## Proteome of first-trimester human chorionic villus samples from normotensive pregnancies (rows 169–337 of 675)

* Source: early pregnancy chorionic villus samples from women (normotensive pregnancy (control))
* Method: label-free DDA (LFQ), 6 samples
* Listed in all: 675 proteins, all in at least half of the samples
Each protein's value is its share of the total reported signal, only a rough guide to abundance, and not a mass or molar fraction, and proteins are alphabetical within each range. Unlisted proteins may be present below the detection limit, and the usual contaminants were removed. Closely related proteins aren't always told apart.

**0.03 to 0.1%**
* Apoptotic chromatin condensation inducer in the nucleus (ACIN1)
* ADAMTS-like protein 4 (ADAMTSL4)
* Alpha-2-HS-glycoprotein (AHSG)
* Apolipoprotein A-IV (APOA4)
* ATPase inhibitor, mitochondrial (ATP5IF1)
* Myc box-dependent-interacting protein 1 (BIN1)
* Caveolae-associated protein 1 (CAVIN1)
* Chromobox protein homolog 1 (CBX1)
* Coiled-coil domain-containing protein 6 (CCDC6)
* Coiled-coil domain-containing protein 9 (CCDC9)
* Charged multivesicular body protein 4a (CHMP4A)
* Clathrin interactor 1 (CLINT1)
* Calponin-3 (CNN3)
* Protein canopy homolog 2 (CNPY2)
* Collagen alpha-1(III) chain (COL3A1)
* Spliceosome-associated protein CWC15 homolog (CWC15)
* Drebrin-like protein (DBNL)
* Diablo IAP-binding mitochondrial protein (DIABLO)
* Extracellular matrix protein 1 (ECM1)
* Fatty acid-binding protein 5 (FABP5)
* Pre-mRNA 3'-end-processing factor FIP1 (FIP1L1)
* Far upstream element-binding protein 1 (FUBP1)
* Histone H1.10 (H1-10)
* Histone H2A.V (H2AZ2/H2AZ1)
* Hemoglobin subunit delta (HBD)
* Protein HEXIM1 (HEXIM1)
* Non-histone chromosomal protein HMG-17 (HMGN2)
* Heterogeneous nuclear ribonucleoproteins C1/C2 (HNRNPC)
* Hemopexin (HPX)
* Immunoglobulin gamma-1 heavy chain (IGHG1)
* Jupiter microtubule associated homolog 2 (JPT2)
* Far upstream element-binding protein 2 (KHSRP)
* Kininogen-1 (KNG1)
* Latent-transforming growth factor beta-binding protein 4 (LTBP4)
* NADH dehydrogenase [ubiquinone] iron-sulfur protein 4, mitochondrial (NDUFS4)
* Nuclear ubiquitous casein and cyclin-dependent kinase substrate 1 (NUCKS1)
* FMR1-interacting protein NUFIP2 (NUFIP2)
* P antigen family member 4 (PAGE4)
* Parkinson disease protein 7 (PARK7)
* Membrane-associated progesterone receptor component 2 (PGRMC2)
* Platelet basic protein (PPBP)
* Polyglutamine-binding protein 1 (PQBP1)
* Ran-specific GTPase-activating protein (RANBP1)
* RNA-binding protein 8A (RBM8A)
* RNA-binding motif protein, X chromosome (RBMX/RBMXL1)
* Large ribosomal subunit protein eL31 (RPL31)
* Large ribosomal subunit protein P2 (RPLP2)
* Small ribosomal subunit protein eS10 (RPS10)
* Small ribosomal subunit protein eS25 (RPS25)
* Scaffold attachment factor B1 (SAFB)
* SH3 domain-containing kinase-binding protein 1 (SH3KBP1)
* U1 small nuclear ribonucleoprotein 70 kDa (SNRNP70)
* Sorbin and SH3 domain-containing protein 2 (SORBS2)
* Signal recognition particle 14 kDa protein (SRP14)
* Syntaxin-12 (STX12)
* Tubulin-specific chaperone A (TBCA)
* Testis development-related protein (TDRP)
* Triosephosphate isomerase (TPI1)
* Tropomyosin alpha-3 chain (TPM3)
* Telomerase RNA component interacting RNase (TRIR)
* WW domain-binding protein 11 (WBP11)
* WAS/WASL-interacting protein family member 2 (WIPF2)

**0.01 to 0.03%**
* Afamin (AFM)
* Annexin A2 (ANXA2/ANXA2P2)
* Apolipoprotein E (APOE)
* V-type proton ATPase subunit G 1 (ATP6V1G1)
* B-cell receptor-associated protein 31 (BCAP31)
* Uncharacterized protein C1orf198 (C1orf198)
* Calmodulin-3 (CALM3/CALM2/CALM1)
* Calnexin (CANX)
* Caprin-1 (CAPRIN1)
* Calcium-regulated heat-stable protein 1 (CARHSP1)
* Coiled-coil domain-containing protein 12 (CCDC12)
* Coiled-coil domain-containing protein 50 (CCDC50)
* Craniofacial development protein 1 (CFDP1)
* MICOS complex subunit MIC19 (CHCHD3)
* Charged multivesicular body protein 2a (CHMP2A)
* Clusterin (CLU)
* CCHC-type zinc finger nucleic acid binding protein (CNBP)
* Collagen alpha-1(IV) chain (COL4A1/COL4A5)
* Cytochrome c oxidase subunit 4 isoform 1, mitochondrial (COX4I1)
* Cytochrome c oxidase subunit 5B, mitochondrial (COX5B)
* Cytochrome c oxidase subunit 6B1 (COX6B1)
* Protein disulfide isomerase CRELD2 (CRELD2)
* Cysteine and glycine-rich protein 1 (CSRP1)
* Cysteine and glycine-rich protein 2 (CSRP2)
* Cystatin-B (CSTB)
* Protein DEK (DEK)
* DnaJ homolog subfamily B member 11 (DNAJB11)
* Deoxyuridine 5'-triphosphate nucleotidohydrolase, mitochondrial (DUT)
* Elongation factor 1-delta (EEF1D)
* Eukaryotic translation initiation factor 1A, X-chromosomal (EIF1AX)
* Protein enabled homolog (ENAH)
* Endoplasmic reticulum resident protein 29 (ERP29)
* Endothelial cell-selective adhesion molecule (ESAM)
* Ubiquitin-like FUBI-ribosomal protein eS30 fusion protein (FAU)
* Fibulin-1 (FBLN1)
* Adrenodoxin, mitochondrial (FDX1)
* Folate receptor alpha (FOLR1)
* Ras GTPase-activating protein-binding protein 1 (G3BP1)
* Growth/differentiation factor 15 (GDF15)
* N-acetylglucosamine-6-sulfatase (GNS)
* Histone H1.0 (H1-0)
* Histone H1.4 (H1-4)
* Non-histone chromosomal protein HMG-14 (HMGN1)
* Haptoglobin (HP)
* Histidine-rich glycoprotein (HRG)
* Gamma-interferon-inducible lysosomal thiol reductase (IFI30)
* Immunoglobulin lambda-1 light chain (IGLL5/IGLC1)
* Integrin beta-1 (ITGB1)
* Leucine-rich repeat flightless-interacting protein 2 (LRRFIP2)
* Myristoylated alanine-rich C-kinase substrate (MARCKS)
* Microfibrillar-associated protein 1 (MFAP1)
* Protein LYRIC (MTDH)
* Myosin-10 (MYH10)
* Myosin light polypeptide 6 (MYL6)
* NADH dehydrogenase [ubiquinone] 1 alpha subcomplex subunit 7 (NDUFA7)
* NADH dehydrogenase [ubiquinone] iron-sulfur protein 5 (NDUFS5)
* NPC intracellular cholesterol transporter 2 (NPC2)
* NSFL1 cofactor p47 (NSFL1C)
* OCIA domain-containing protein 1 (OCIAD1)
* Polyadenylate-binding protein 2 (PABPN1)
* PALM2-AKAP2 fusion protein (PALM2AKAP2)
* PDZ and LIM domain protein 1 (PDLIM1)
* PDZ and LIM domain protein 2 (PDLIM2)
* Phosphatase and actin regulator 2 (PHACTR2)
* Peptidyl-prolyl cis-trans isomerase NIMA-interacting 4 (PIN4)
* Plasminogen (PLG)
* Proline-rich protein PRCC (PRCC)
* Peroxiredoxin-2 (PRDX2)
* Pregnancy-specific beta-1-glycoprotein 1 (PSG1)
* Pregnancy-specific beta-1-glycoprotein 3 (PSG3)
* Pregnancy-specific beta-1-glycoprotein 9 (PSG9)
* PC4 and SFRS1-interacting protein (PSIP1)
* 26S proteasome non-ATPase regulatory subunit 4 (PSMD4)
* 26S proteasome non-ATPase regulatory subunit 9 (PSMD9)
* Prostaglandin E synthase 3 (PTGES3)
* Pituitary tumor-transforming gene 1 protein-interacting protein (PTTG1IP)
* UV excision repair protein RAD23 homolog B (RAD23B)
* Large ribosomal subunit protein uL11 (RPL12)
* Large ribosomal subunit protein eL38 (RPL38)
* Small ribosomal subunit protein uS11 (RPS14)
* Small ribosomal subunit protein uS10 (RPS20)
* Protein S100-A10 (S100A10)
* Protein S100-A8 (S100A8)
* U4/U6.U5 tri-snRNP-associated protein 1 (SART1)
* Sterol carrier protein 2 (SCP2)
* Stromal cell-derived factor 2-like protein 1 (SDF2L1)
* Selenoprotein H (SELENOH)
* Synaptosomal-associated protein 23 (SNAP23)
* U1 small nuclear ribonucleoprotein C (SNRPC)
* SNW domain-containing protein 1 (SNW1)
* Sorting nexin-3 (SNX3)
* Serine/arginine repetitive matrix protein 1 (SRRM1)
* Single-stranded DNA-binding protein, mitochondrial (SSBP1)
* Translocon-associated protein subunit alpha (SSR1)
* Stathmin (STMN1)
* Inactive C-alpha-formylglycine-generating enzyme 2 (SUMF2)
* Small ubiquitin-related modifier 2 (SUMO2/SUMO4)
* TATA-binding protein-associated factor 2N (TAF15)
* Transcription elongation factor A protein 1 (TCEA1)
* Transcription factor A, mitochondrial (TFAM)
* Voltage-gated monoatomic cation channel TMEM109 (TMEM109)
* Thymosin beta-4 (TMSB4X)
* 182 kDa tankyrase-1-binding protein (TNKS1BP1)
* Tumor protein D52 (TPD52)
* Thioredoxin (TXN)
* Vitronectin (VTN)
* WAS/WASL-interacting protein family member 1 (WIPF1)